Title: Alpha-mannosidase (man2b1) in Danio rerio [A0A8M2BH83]

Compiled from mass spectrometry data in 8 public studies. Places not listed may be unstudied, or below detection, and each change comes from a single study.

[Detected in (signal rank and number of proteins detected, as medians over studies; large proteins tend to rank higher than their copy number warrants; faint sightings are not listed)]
  gastrointestinal tract; no. 32 of 1700 (1 study)
  embryo; no. 690 of 4600 (2 studies, 570 to 810)
  PAC2 cells; no. 1300 of 6400 (1 study)
  larva; no. 2000 of 6000 (1 study)
  larval trunk; no. 2300 of 5700 (1 study)
  liver; no. 2800 of 5200 (1 study)
  atrium; no. 3600 of 5300 (1 study)

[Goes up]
  zebrafish PAC2 embryonic cell line cultured cells | day 14 (stationary phase) vs day 8 (exponential phase) | 1.9x (n=4)
  zebrafish PAC2 embryonic cell line cultured cells | day 28 (late stationary phase) vs day 4 (early exponential phase) | 2.1x (n=3)
  zebrafish PAC2 embryonic cell line cultured cells | day 18 (early stationary phase) vs day 7 (mid-exponential phase) | 1.9x (n=3)